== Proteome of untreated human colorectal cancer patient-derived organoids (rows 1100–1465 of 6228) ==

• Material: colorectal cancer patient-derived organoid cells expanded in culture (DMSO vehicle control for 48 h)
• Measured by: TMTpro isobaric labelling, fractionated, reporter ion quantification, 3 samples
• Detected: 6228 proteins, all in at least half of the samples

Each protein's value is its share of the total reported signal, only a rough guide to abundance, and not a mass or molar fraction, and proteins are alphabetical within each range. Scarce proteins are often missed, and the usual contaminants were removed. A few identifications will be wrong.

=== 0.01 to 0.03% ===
{"gene_name": "AARS2", "description": "Alanine--tRNA ligase, mitochondrial"}
{"gene_name": "ACAA1", "description": "3-ketoacyl-CoA thiolase, peroxisomal"}
{"gene_name": "ACAT2", "description": "Acetyl-CoA acetyltransferase, cytosolic"}
{"gene_name": "ACBD3", "description": "Golgi resident protein GCP60"}
{"gene_name": "ACO1", "description": "Cytoplasmic aconitate hydratase"}
{"gene_name": "ACOX2", "description": "Peroxisomal acyl-coenzyme A oxidase 2"}
{"gene_name": "ACSL3", "description": "Fatty acid CoA ligase Acsl3"}
{"gene_name": "ADD1", "description": "Alpha-adducin"}
{"gene_name": "ADD3", "description": "Gamma-adducin"}
{"gene_name": "AKR1B1", "description": "Aldo-keto reductase family 1 member B1"}
{"gene_name": "ALDH3A1", "description": "Aldehyde dehydrogenase, dimeric NADP-preferring"}
{"gene_name": "ALDH6A1", "description": "Methylmalonate-semialdehyde/malonate-semialdehyde dehydrogenase [acylating], mitochondrial"}
{"gene_name": "ALDOC", "description": "Fructose-bisphosphate aldolase C"}
{"gene_name": "ALG5", "description": "Dolichyl-phosphate beta-glucosyltransferase"}
{"gene_name": "ANP32B", "description": "Acidic leucine-rich nuclear phosphoprotein 32 family member B"}
{"gene_name": "AP2B1", "description": "AP-2 complex subunit beta"}
{"gene_name": "ARF4", "description": "ADP-ribosylation factor 4"}
{"gene_name": "ARFGEF1", "description": "Brefeldin A-inhibited guanine nucleotide-exchange protein 1"}
{"gene_name": "ARHGAP18", "description": "Rho GTPase-activating protein 18"}
{"gene_name": "ARMCX3", "description": "Armadillo repeat-containing X-linked protein 3"}
{"gene_name": "ARPC3", "description": "Actin-related protein 2/3 complex subunit 3"}
{"gene_name": "ATAD3A", "description": "ATPase family AAA domain-containing protein 3A"}
{"gene_name": "ATL3", "description": "Atlastin-3"}
{"gene_name": "ATP5IF1", "description": "ATPase inhibitor, mitochondrial"}
{"gene_name": "ATP5PO", "description": "ATP synthase peripheral stalk subunit OSCP, mitochondrial"}
{"gene_name": "ATP6V0D1", "description": "V-type proton ATPase subunit d 1"}
{"gene_name": "BAIAP2", "description": "BAR/IMD domain-containing adapter protein 2"}
{"gene_name": "BANF1", "description": "Barrier-to-autointegration factor"}
{"gene_name": "BLVRB", "description": "Flavin reductase (NADPH)"}
{"gene_name": "BPNT1", "description": "3'(2'),5'-bisphosphate nucleotidase 1"}
{"gene_name": "BSG", "description": "Basigin"}
{"gene_name": "C21orf33", "description": "Glutamine amidotransferase-like class 1 domain-containing protein 3B, mitochondrial"}
{"gene_name": "CAB39", "description": "Calcium-binding protein 39"}
{"gene_name": "CAB39L", "description": "Calcium-binding protein 39-like"}
{"gene_name": "CACYBP", "description": "Calcyclin-binding protein"}
{"gene_name": "CASK", "description": "Peripheral plasma membrane protein CASK"}
{"gene_name": "CASP6", "description": "Caspase-6"}
{"gene_name": "CCAR1", "description": "Cell division cycle and apoptosis regulator protein 1"}
{"gene_name": "CDC42BPB", "description": "Serine/threonine-protein kinase MRCK beta"}
{"gene_name": "CDC73", "description": "Parafibromin"}
{"gene_name": "CDH17", "description": "Cadherin-17"}
{"gene_name": "CHCHD3", "description": "MICOS complex subunit MIC19"}
{"gene_name": "CHERP", "description": "Calcium homeostasis endoplasmic reticulum protein"}
{"gene_name": "CHMP2B", "description": "Charged multivesicular body protein 2b"}
{"gene_name": "CLIP1", "description": "CAP-Gly domain-containing linker protein 1"}
{"gene_name": "CLIP2", "description": "CAP-Gly domain-containing linker protein 2"}
{"gene_name": "COA3", "description": "Cytochrome c oxidase assembly factor 3 homolog, mitochondrial"}
{"gene_name": "COG3", "description": "Conserved oligomeric Golgi complex subunit 3"}
{"gene_name": "COPG2", "description": "Coatomer subunit gamma-2"}
{"gene_name": "COPS4", "description": "COP9 signalosome complex subunit 4"}
{"gene_name": "COPS6", "description": "COP9 signalosome complex subunit 6"}
{"gene_name": "COPZ1", "description": "Coatomer subunit zeta-1"}
{"gene_name": "CPSF2", "description": "Cleavage and polyadenylation specificity factor subunit 2"}
{"gene_name": "CRAT", "description": "Carnitine O-acetyltransferase"}
{"gene_name": "CRKL", "description": "Crk-like protein"}
{"gene_name": "CRNKL1", "description": "Crooked neck-like protein 1"}
{"gene_name": "CSNK2A2", "description": "Casein kinase II subunit alpha'"}
{"gene_name": "CSTF3", "description": "Cleavage stimulation factor subunit 3"}
{"gene_name": "CUL1", "description": "Cullin-1"}
{"gene_name": "CUL2", "description": "Cullin-2"}
{"gene_name": "CUL4A", "description": "Cullin-4A"}
{"gene_name": "CUL5", "description": "Cullin-5"}
{"gene_name": "CUTA", "description": "Protein CutA"}
{"gene_name": "CYB5R3", "description": "NADH-cytochrome b5 reductase 3"}
{"gene_name": "DAP3", "description": "Small ribosomal subunit protein mS29"}
{"gene_name": "DARS2", "description": "Aspartate--tRNA ligase, mitochondrial"}
{"gene_name": "DCTPP1", "description": "dCTP pyrophosphatase 1"}
{"gene_name": "DDX39B", "description": "Spliceosome RNA helicase DDX39B"}
{"gene_name": "DDX3X", "description": "ATP-dependent RNA helicase DDX3X"}
{"gene_name": "DDX42", "description": "ATP-dependent RNA helicase DDX42"}
{"gene_name": "DDX47", "description": "Probable ATP-dependent RNA helicase DDX47"}
{"gene_name": "DERA", "description": "Deoxyribose-phosphate aldolase"}
{"gene_name": "DIABLO", "description": "Diablo IAP-binding mitochondrial protein"}
{"gene_name": "DLAT", "description": "Dihydrolipoyllysine-residue acetyltransferase component of pyruvate dehydrogenase complex, mitochondrial"}
{"gene_name": "DLG1", "description": "Disks large homolog 1"}
{"gene_name": "DNAJB1", "description": "DnaJ homolog subfamily B member 1"}
{"gene_name": "DNAJB11", "description": "DnaJ homolog subfamily B member 11"}
{"gene_name": "DNAJC13", "description": "DnaJ homolog subfamily C member 13"}
{"gene_name": "DNAJC8", "description": "DnaJ homolog subfamily C member 8"}
{"gene_name": "DPYSL3", "description": "Dihydropyrimidinase-related protein 3"}
{"gene_name": "EBNA1BP2", "description": "Probable rRNA-processing protein EBP2"}
{"gene_name": "EDF1", "description": "Endothelial differentiation-related factor 1"}
{"gene_name": "EIF2B1", "description": "Translation initiation factor eIF2B subunit alpha"}
{"gene_name": "EIF3G", "description": "Eukaryotic translation initiation factor 3 subunit G"}
{"gene_name": "EIF3M", "description": "Eukaryotic translation initiation factor 3 subunit M"}
{"gene_name": "EIF4E", "description": "Eukaryotic translation initiation factor 4E"}
{"gene_name": "EIF4G3", "description": "Eukaryotic translation initiation factor 4 gamma 3"}
{"gene_name": "ELAVL1", "description": "ELAV-like protein 1"}
{"gene_name": "ELOB", "description": "Elongin-B"}
{"gene_name": "EMC1", "description": "ER membrane protein complex subunit 1"}
{"gene_name": "EPB41", "description": "Protein 4.1"}
{"gene_name": "EPHA2", "description": "Ephrin type-A receptor 2"}
{"gene_name": "EPHB3", "description": "Ephrin type-B receptor 3"}
{"gene_name": "EPS15L1", "description": "Epidermal growth factor receptor substrate 15-like 1"}
{"gene_name": "EPS8", "description": "Epidermal growth factor receptor kinase substrate 8"}
{"gene_name": "ERGIC1", "description": "Endoplasmic reticulum-Golgi intermediate compartment protein 1"}
{"gene_name": "ERP44", "description": "Endoplasmic reticulum resident protein 44"}
{"gene_name": "ESF1", "description": "ESF1 homolog"}
{"gene_name": "EXOC1", "description": "Exocyst complex component 1"}
{"gene_name": "EXOC3", "description": "Exocyst complex component 3"}
{"gene_name": "EXOC4", "description": "Exocyst complex component 4"}
{"gene_name": "FAF1", "description": "FAS-associated factor 1"}
{"gene_name": "FAM136A", "description": "Protein FAM136A"}
{"gene_name": "FANCI", "description": "Fanconi anemia group I protein"}
{"gene_name": "FAT1", "description": "Protocadherin Fat 1"}
{"gene_name": "FLOT2", "description": "Flotillin-2"}
{"gene_name": "FUBP3", "description": "Far upstream element-binding protein 3"}
{"gene_name": "FUS", "description": "RNA-binding protein FUS"}
{"gene_name": "G3BP2", "description": "Ras GTPase-activating protein-binding protein 2"}
{"gene_name": "GALNT2", "description": "Polypeptide N-acetylgalactosaminyltransferase 2"}
{"gene_name": "GCDH", "description": "Glutaryl-CoA dehydrogenase, mitochondrial"}
{"gene_name": "GHITM", "description": "Growth hormone-inducible transmembrane protein"}
{"gene_name": "GLO1", "description": "Lactoylglutathione lyase"}
{"gene_name": "GLS", "description": "Glutaminase kidney isoform, mitochondrial"}
{"gene_name": "GNE", "description": "Bifunctional UDP-N-acetylglucosamine 2-epimerase/N-acetylmannosamine kinase"}
{"gene_name": "GNS", "description": "N-acetylglucosamine-6-sulfatase"}
{"gene_name": "GOLGA3", "description": "Golgin subfamily A member 3"}
{"gene_name": "GOLIM4", "description": "Golgi integral membrane protein 4"}
{"gene_name": "GOPC", "description": "Golgi-associated PDZ and coiled-coil motif-containing protein"}
{"gene_name": "GPX2", "description": "Glutathione peroxidase 2"}
{"gene_name": "GRIPAP1", "description": "GRIP1-associated protein 1"}
{"gene_name": "GRK2", "description": "Beta-adrenergic receptor kinase 1"}
{"gene_name": "GSPT1", "description": "Eukaryotic peptide chain release factor GTP-binding subunit ERF3A"}
{"gene_name": "GSR", "description": "Glutathione reductase, mitochondrial"}
{"gene_name": "GTF2F2", "description": "General transcription factor IIF subunit 2"}
{"gene_name": "GTPBP6", "description": "Putative GTP-binding protein 6"}
{"gene_name": "H1-10", "description": "Histone H1.10"}
{"gene_name": "H2AZ2", "description": "Histone H2A.V"}
{"gene_name": "HEBP2", "description": "Heme-binding protein 2"}
{"gene_name": "HIBCH", "description": "3-hydroxyisobutyryl-CoA hydrolase, mitochondrial"}
{"gene_name": "HMGA1", "description": "High mobility group protein HMG-I/HMG-Y"}
{"gene_name": "HMGB2", "description": "High mobility group protein B2"}
{"gene_name": "HMOX2", "description": "Heme oxygenase 2"}
{"gene_name": "HNRNPA0", "description": "Heterogeneous nuclear ribonucleoprotein A0"}
{"gene_name": "HP1BP3", "description": "Heterochromatin protein 1-binding protein 3"}
{"gene_name": "HTATIP2", "description": "Protein HTATIP2"}
{"gene_name": "IDH3B", "description": "Isocitrate dehydrogenase [NAD] subunit beta, mitochondrial"}
{"gene_name": "IDI1", "description": "Isopentenyl-diphosphate Delta-isomerase 1"}
{"gene_name": "IGF2BP2", "description": "Insulin-like growth factor 2 mRNA-binding protein 2"}
{"gene_name": "ILK", "description": "Scaffold protein ILK"}
{"gene_name": "INTS1", "description": "Integrator complex subunit 1"}
{"gene_name": "ITGA2", "description": "Integrin alpha-2"}
{"gene_name": "IVD", "description": "Isovaleryl-CoA dehydrogenase, mitochondrial"}
{"gene_name": "KDM1A", "description": "Lysine-specific histone demethylase 1A"}
{"gene_name": "KHDRBS1", "description": "KH domain-containing, RNA-binding, signal transduction-associated protein 1"}
{"gene_name": "KIF2A", "description": "Kinesin-like protein KIF2A"}
{"gene_name": "KIN", "description": "DNA/RNA-binding protein KIN17"}
{"gene_name": "KPNA3", "description": "Importin subunit alpha-4"}
{"gene_name": "L2HGDH", "description": "L-2-hydroxyglutarate dehydrogenase, mitochondrial"}
{"gene_name": "LACTB2", "description": "Endoribonuclease LACTB2"}
{"gene_name": "LAMP1", "description": "Lysosome-associated membrane glycoprotein 1"}
{"gene_name": "LAMP2", "description": "Lysosome-associated membrane glycoprotein 2"}
{"gene_name": "LARP4B", "description": "La-related protein 4B"}
{"gene_name": "LARP7", "description": "La-related protein 7"}
{"gene_name": "LIG1", "description": "DNA ligase 1"}
{"gene_name": "LIG3", "description": "DNA ligase 3"}
{"gene_name": "LLGL2", "description": "LLGL scribble cell polarity complex component 2"}
{"gene_name": "LMAN1", "description": "Protein ERGIC-53"}
{"gene_name": "LPCAT2", "description": "Lysophosphatidylcholine acyltransferase 2"}
{"gene_name": "LRPAP1", "description": "Alpha-2-macroglobulin receptor-associated protein"}
{"gene_name": "LSM4", "description": "U6 snRNA-associated Sm-like protein LSm4"}
{"gene_name": "LYPLA2", "description": "Acyl-protein thioesterase 2"}
{"gene_name": "MAD1L1", "description": "Mitotic spindle assembly checkpoint protein MAD1"}
{"gene_name": "MAGT1", "description": "Dolichyl-diphosphooligosaccharide--protein glycosyltransferase subunit MAGT1"}
{"gene_name": "MAN2A1", "description": "Alpha-mannosidase 2"}
{"gene_name": "MANF", "description": "Mesencephalic astrocyte-derived neurotrophic factor"}
{"gene_name": "MAPK1", "description": "Mitogen-activated protein kinase 1"}
{"gene_name": "MAT2B", "description": "Methionine adenosyltransferase 2 subunit beta"}
{"gene_name": "MDC1", "description": "Mediator of DNA damage checkpoint protein 1"}
{"gene_name": "MOCS3", "description": "Adenylyltransferase and sulfurtransferase MOCS3"}
{"gene_name": "MPHOSPH10", "description": "U3 small nucleolar ribonucleoprotein protein MPP10"}
{"gene_name": "MRPL37", "description": "Large ribosomal subunit protein mL37"}
{"gene_name": "MRPL39", "description": "Large ribosomal subunit protein mL39"}
{"gene_name": "MRPL47", "description": "Large ribosomal subunit protein uL29m"}
{"gene_name": "MRPL49", "description": "Large ribosomal subunit protein mL49"}
{"gene_name": "MRPS31", "description": "Small ribosomal subunit protein mS31"}
{"gene_name": "MRPS35", "description": "Small ribosomal subunit protein mS35"}
{"gene_name": "MRTO4", "description": "mRNA turnover protein 4 homolog"}
{"gene_name": "MT-CO2", "description": "Cytochrome c oxidase subunit 2"}
{"gene_name": "MTA2", "description": "Metastasis-associated protein MTA2"}
{"gene_name": "MTOR", "description": "Serine/threonine-protein kinase mTOR"}
{"gene_name": "MTPN", "description": "Myotrophin"}
{"gene_name": "MYCBP2", "description": "E3 ubiquitin-protein ligase MYCBP2"}
{"gene_name": "MYH10", "description": "Myosin-10"}
{"gene_name": "MYL3", "description": "Myosin light chain 3"}
{"gene_name": "MYO1C", "description": "Unconventional myosin-Ic"}
{"gene_name": "NAA10", "description": "N-alpha-acetyltransferase 10"}
{"gene_name": "NAA25", "description": "N-alpha-acetyltransferase 25, NatB auxiliary subunit"}
{"gene_name": "NCBP1", "description": "Nuclear cap-binding protein subunit 1"}
{"gene_name": "NDUFA5", "description": "NADH dehydrogenase [ubiquinone] 1 alpha subcomplex subunit 5"}
{"gene_name": "NDUFAF2", "description": "NADH dehydrogenase [ubiquinone] 1 alpha subcomplex assembly factor 2"}
{"gene_name": "NDUFS2", "description": "NADH dehydrogenase [ubiquinone] iron-sulfur protein 2, mitochondrial"}
{"gene_name": "NFS1", "description": "Cysteine desulfurase"}
{"gene_name": "NIFK", "description": "MKI67 FHA domain-interacting nucleolar phosphoprotein"}
{"gene_name": "NKRF", "description": "NF-kappa-B-repressing factor"}
{"gene_name": "NOC2L", "description": "Nucleolar complex protein 2 homolog"}
{"gene_name": "NOC3L", "description": "Nucleolar complex protein 3 homolog"}
{"gene_name": "NOL11", "description": "Nucleolar protein 11"}
{"gene_name": "NOL7", "description": "U3 small nucleolar RNA-associated protein NOL7"}
{"gene_name": "NOL8", "description": "Nucleolar protein 8"}
{"gene_name": "NT5C3A", "description": "Cytosolic 5'-nucleotidase 3A"}
{"gene_name": "NT5E", "description": "5'-nucleotidase"}
{"gene_name": "NUDT5", "description": "ADP-sugar pyrophosphatase"}
{"gene_name": "NUP107", "description": "Nuclear pore complex protein Nup107"}
{"gene_name": "NUP155", "description": "Nuclear pore complex protein Nup155"}
{"gene_name": "NUP62", "description": "Nuclear pore glycoprotein p62"}
{"gene_name": "NUP88", "description": "Nuclear pore complex protein Nup88"}
{"gene_name": "NXF1", "description": "Nuclear RNA export factor 1"}
{"gene_name": "OGT", "description": "UDP-N-acetylglucosamine--peptide N-acetylglucosaminyltransferase 110 kDa subunit"}
{"gene_name": "OTUB1", "description": "Ubiquitin thioesterase OTUB1"}
{"gene_name": "PABPN1", "description": "Polyadenylate-binding protein 2"}
{"gene_name": "PAPOLA", "description": "Poly(A) polymerase alpha"}
{"gene_name": "PARN", "description": "Poly(A)-specific ribonuclease PARN"}
{"gene_name": "PCBP1", "description": "Poly(rC)-binding protein 1"}
{"gene_name": "PCCA", "description": "Propionyl-CoA carboxylase alpha chain, mitochondrial"}
{"gene_name": "PCMT1", "description": "Protein-L-isoaspartate(D-aspartate) O-methyltransferase"}
{"gene_name": "PCNP", "description": "PEST proteolytic signal-containing nuclear protein"}
{"gene_name": "PCYT2", "description": "Ethanolamine-phosphate cytidylyltransferase"}
{"gene_name": "PDAP1", "description": "28 kDa heat- and acid-stable phosphoprotein"}
{"gene_name": "PDCD5", "description": "Programmed cell death protein 5"}
{"gene_name": "PDLIM5", "description": "PDZ and LIM domain protein 5"}
{"gene_name": "PDXDC1", "description": "Pyridoxal-dependent decarboxylase domain-containing protein 1"}
{"gene_name": "PEPD", "description": "Xaa-Pro dipeptidase"}
{"gene_name": "PFDN4", "description": "Prefoldin subunit 4"}
{"gene_name": "PGM1", "description": "Phosphoglucomutase-1"}
{"gene_name": "PGM5", "description": "Phosphoglucomutase-like protein 5"}
{"gene_name": "PHPT1", "description": "14 kDa phosphohistidine phosphatase"}
{"gene_name": "PIGS", "description": "GPI-anchor transamidase component PIGS"}
{"gene_name": "PLBD1", "description": "Phospholipase B-like 1"}
{"gene_name": "PLEKHA2", "description": "Pleckstrin homology domain-containing family A member 2"}
{"gene_name": "PLRG1", "description": "Pleiotropic regulator 1"}
{"gene_name": "POFUT1", "description": "GDP-fucose protein O-fucosyltransferase 1"}
{"gene_name": "POLR2H", "description": "DNA-directed RNA polymerases I, II, and III subunit RPABC3"}
{"gene_name": "PON2", "description": "Serum paraoxonase/arylesterase 2"}
{"gene_name": "POP1", "description": "Ribonucleases P/MRP protein subunit POP1"}
{"gene_name": "PPIF", "description": "Peptidyl-prolyl cis-trans isomerase F, mitochondrial"}
{"gene_name": "PPIH", "description": "Peptidyl-prolyl cis-trans isomerase H"}
{"gene_name": "PPP1R12A", "description": "Protein phosphatase 1 regulatory subunit 12A"}
{"gene_name": "PPP1R2", "description": "Protein phosphatase inhibitor 2"}
{"gene_name": "PPP1R8", "description": "Nuclear inhibitor of protein phosphatase 1"}
{"gene_name": "PPP6C", "description": "Serine/threonine-protein phosphatase 6 catalytic subunit"}
{"gene_name": "PPP6R3", "description": "Serine/threonine-protein phosphatase 6 regulatory subunit 3"}
{"gene_name": "PREB", "description": "Guanine nucleotide-exchange factor SEC12"}
{"gene_name": "PRKAG1", "description": "5'-AMP-activated protein kinase subunit gamma-1"}
{"gene_name": "PRPF3", "description": "U4/U6 small nuclear ribonucleoprotein Prp3"}
{"gene_name": "PRPF31", "description": "U4/U6 small nuclear ribonucleoprotein Prp31"}
{"gene_name": "PRRC2A", "description": "Protein PRRC2A"}
{"gene_name": "PSMA2", "description": "Proteasome subunit alpha type-2"}
{"gene_name": "PSMB1", "description": "Proteasome subunit beta type-1"}
{"gene_name": "PSMB2", "description": "Proteasome subunit beta type-2"}
{"gene_name": "PSMD14", "description": "26S proteasome non-ATPase regulatory subunit 14"}
{"gene_name": "PSME2", "description": "Proteasome activator complex subunit 2"}
{"gene_name": "PSME4", "description": "Proteasome activator complex subunit 4"}
{"gene_name": "PTCD3", "description": "Small ribosomal subunit protein mS39"}
{"gene_name": "PTMA", "description": "Prothymosin alpha"}
{"gene_name": "PTMS", "description": "Parathymosin"}
{"gene_name": "PTPN11", "description": "Tyrosine-protein phosphatase non-receptor type 11"}
{"gene_name": "PUS1", "description": "Pseudouridylate synthase 1 homolog"}
{"gene_name": "PWP2", "description": "Periodic tryptophan protein 2 homolog"}
{"gene_name": "RAB1A", "description": "Ras-related protein Rab-1A"}
{"gene_name": "RAB2A", "description": "Ras-related protein Rab-2A"}
{"gene_name": "RAB35", "description": "Ras-related protein Rab-35"}
{"gene_name": "RAB3GAP2", "description": "Rab3 GTPase-activating protein non-catalytic subunit"}
{"gene_name": "RABL6", "description": "Rab-like protein 6"}
{"gene_name": "RAD21", "description": "Double-strand-break repair protein rad21 homolog"}
{"gene_name": "RBM17", "description": "Splicing factor 45"}
{"gene_name": "RCN2", "description": "Reticulocalbin-2"}
{"gene_name": "RDX", "description": "Radixin"}
{"gene_name": "REEP5", "description": "Receptor expression-enhancing protein 5"}
{"gene_name": "RIF1", "description": "Telomere-associated protein RIF1"}
{"gene_name": "RNASET2", "description": "Ribonuclease T2"}
{"gene_name": "RNF20", "description": "E3 ubiquitin-protein ligase BRE1A"}
{"gene_name": "RNH1", "description": "Ribonuclease inhibitor"}
{"gene_name": "RNMT", "description": "mRNA cap guanine-N(7) methyltransferase"}
{"gene_name": "RPA1", "description": "Replication protein A 70 kDa DNA-binding subunit"}
{"gene_name": "RPIA", "description": "Ribose-5-phosphate isomerase"}
{"gene_name": "RPL12", "description": "Large ribosomal subunit protein uL11"}
{"gene_name": "RPL14", "description": "Large ribosomal subunit protein eL14"}
{"gene_name": "RPL15", "description": "Large ribosomal subunit protein eL15"}
{"gene_name": "RPL18", "description": "Large ribosomal subunit protein eL18"}
{"gene_name": "RPL22", "description": "Large ribosomal subunit protein eL22"}
{"gene_name": "RPL30", "description": "Large ribosomal subunit protein eL30"}
{"gene_name": "RPL34", "description": "Large ribosomal subunit protein eL34"}
{"gene_name": "RPL35A", "description": "Large ribosomal subunit protein eL33"}
{"gene_name": "RPL36", "description": "Large ribosomal subunit protein eL36"}
{"gene_name": "RPL38", "description": "Large ribosomal subunit protein eL38"}
{"gene_name": "RPS14", "description": "Small ribosomal subunit protein uS11"}
{"gene_name": "RRP12", "description": "RRP12-like protein"}
{"gene_name": "RRS1", "description": "Ribosome biogenesis regulatory protein homolog"}
{"gene_name": "RUSF1", "description": "RUS family member 1"}
{"gene_name": "S100A10", "description": "Protein S100-A10"}
{"gene_name": "S100A4", "description": "Protein S100-A4"}
{"gene_name": "SAFB2", "description": "Scaffold attachment factor B2"}
{"gene_name": "SARNP", "description": "SAP domain-containing ribonucleoprotein"}
{"gene_name": "SCAND3", "description": "SCAN domain-containing protein 3"}
{"gene_name": "SEC22B", "description": "Vesicle-trafficking protein SEC22b"}
{"gene_name": "SEC61A1", "description": "Protein transport protein Sec61 subunit alpha isoform 1"}
{"gene_name": "SH3GL1", "description": "Endophilin-A2"}
{"gene_name": "SH3GLB2", "description": "Endophilin-B2"}
{"gene_name": "SLIRP", "description": "SRA stem-loop-interacting RNA-binding protein, mitochondrial"}
{"gene_name": "SMARCA4", "description": "SWI/SNF-related matrix-associated actin-dependent regulator of chromatin subfamily A member 4"}
{"gene_name": "SMARCE1", "description": "SWI/SNF-related matrix-associated actin-dependent regulator of chromatin subfamily E member 1"}
{"gene_name": "SMS", "description": "Spermine synthase"}
{"gene_name": "SNRPA", "description": "U1 small nuclear ribonucleoprotein A"}
{"gene_name": "SNRPA1", "description": "U2 small nuclear ribonucleoprotein A'"}
{"gene_name": "SNTB1", "description": "Beta-1-syntrophin"}
{"gene_name": "SNX1", "description": "Sorting nexin-1"}
{"gene_name": "SNX2", "description": "Sorting nexin-2"}
{"gene_name": "SORBS1", "description": "Sorbin and SH3 domain-containing protein 1"}
{"gene_name": "SORD", "description": "Sorbitol dehydrogenase"}
{"gene_name": "SOX9", "description": "Transcription factor SOX-9"}
{"gene_name": "SPAG9", "description": "C-Jun-amino-terminal kinase-interacting protein 4"}
{"gene_name": "SPCS3", "description": "Signal peptidase complex subunit 3"}
{"gene_name": "SPTBN2", "description": "Spectrin beta chain, non-erythrocytic 2"}
{"gene_name": "SRM", "description": "Spermidine synthase"}
{"gene_name": "STAM", "description": "Signal transducing adapter molecule 1"}
{"gene_name": "STAT1", "description": "Signal transducer and activator of transcription 1-alpha/beta"}
{"gene_name": "STAT6", "description": "Signal transducer and activator of transcription 6"}
{"gene_name": "STXBP2", "description": "Syntaxin-binding protein 2"}
{"gene_name": "STXBP3", "description": "Syntaxin-binding protein 3"}
{"gene_name": "SUCLG1", "description": "Succinate--CoA ligase [ADP/GDP-forming] subunit alpha, mitochondrial"}
{"gene_name": "SUGP2", "description": "SURP and G-patch domain-containing protein 2"}
{"gene_name": "SURF6", "description": "Surfeit locus protein 6"}
{"gene_name": "TARDBP", "description": "TAR DNA-binding protein 43"}
{"gene_name": "TBCA", "description": "Tubulin-specific chaperone A"}
{"gene_name": "TBCE", "description": "Tubulin-specific chaperone E"}
{"gene_name": "TBL2", "description": "Transducin beta-like protein 2"}
{"gene_name": "TBL3", "description": "Transducin beta-like protein 3"}
{"gene_name": "TECR", "description": "Very-long-chain enoyl-CoA reductase"}
{"gene_name": "THYN1", "description": "Thymocyte nuclear protein 1"}
{"gene_name": "TIMM50", "description": "Mitochondrial import inner membrane translocase subunit TIM50"}
{"gene_name": "TIPRL", "description": "TIP41-like protein"}
{"gene_name": "TM9SF4", "description": "Transmembrane 9 superfamily member 4"}
{"gene_name": "TMED2", "description": "Transmembrane emp24 domain-containing protein 2"}
{"gene_name": "TMX1", "description": "Thioredoxin-related transmembrane protein 1"}
{"gene_name": "TOMM40", "description": "Mitochondrial import receptor subunit TOM40 homolog"}
{"gene_name": "TOMM5", "description": "Mitochondrial import receptor subunit TOM5 homolog"}
{"gene_name": "TPD52", "description": "Tumor protein D52"}
{"gene_name": "TRA2B", "description": "Transformer-2 protein homolog beta"}
{"gene_name": "TRRAP", "description": "Transformation/transcription domain-associated protein"}
{"gene_name": "TSNAX", "description": "Translin-associated protein X"}
{"gene_name": "TST", "description": "Thiosulfate sulfurtransferase"}
{"gene_name": "TTC19", "description": "Tetratricopeptide repeat protein 19, mitochondrial"}
{"gene_name": "TUBGCP2", "description": "Gamma-tubulin complex component 2"}
{"gene_name": "TWF1", "description": "Twinfilin-1"}
{"gene_name": "TWF2", "description": "Twinfilin-2"}
{"gene_name": "TXNDC12", "description": "Thioredoxin domain-containing protein 12"}
{"gene_name": "UACA", "description": "Uveal autoantigen with coiled-coil domains and ankyrin repeats"}
{"gene_name": "UBE2K", "description": "Ubiquitin-conjugating enzyme E2 K"}
{"gene_name": "UCHL3", "description": "Ubiquitin carboxyl-terminal hydrolase isozyme L3"}
{"gene_name": "UQCRFS1", "description": "Cytochrome b-c1 complex subunit Rieske, mitochondrial"}
{"gene_name": "URB1", "description": "Nucleolar pre-ribosomal-associated protein 1"}
{"gene_name": "UTP15", "description": "U3 small nucleolar RNA-associated protein 15 homolog"}
{"gene_name": "UTP4", "description": "U3 small nucleolar RNA-associated protein 4 homolog"}
{"gene_name": "VAC14", "description": "Protein VAC14 homolog"}
{"gene_name": "VASP", "description": "Vasodilator-stimulated phosphoprotein"}
{"gene_name": "VDAC3", "description": "Non-selective voltage-gated ion channel VDAC3"}
{"gene_name": "VILL", "description": "Villin-like protein"}
{"gene_name": "VPS50", "description": "Syndetin"}
{"gene_name": "VRK1", "description": "Serine/threonine-protein kinase VRK1"}
{"gene_name": "WBP11", "description": "WW domain-binding protein 11"}
{"gene_name": "WDR12", "description": "Ribosome biogenesis protein WDR12"}
{"gene_name": "WDR36", "description": "WD repeat-containing protein 36"}
{"gene_name": "YME1L1", "description": "ATP-dependent zinc metalloprotease YME1L1"}
{"gene_name": "ZNF622", "description": "Cytoplasmic 60S subunit biogenesis factor ZNF622"}
{"gene_name": "ZW10", "description": "Centromere/kinetochore protein zw10 homolog"}